Pseudomonas aeruginosa Alkaline phosphatase family protein (PA14_21940)

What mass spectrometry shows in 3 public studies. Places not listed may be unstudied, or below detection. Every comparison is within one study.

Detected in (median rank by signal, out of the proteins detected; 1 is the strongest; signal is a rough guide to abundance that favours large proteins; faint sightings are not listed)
- pellicle biofilm | no. 1000 of 1800 (1 study)
- cultured cells | no. 2200 of 3600 (2 studies, 1600 to 2700)

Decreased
- nutrient-replete growth vs 48 h nitrogen starvation, in Pseudomonas aeruginosa UCBPP-PA14 cells in MOPS minimal medium: 9.9× (n=4)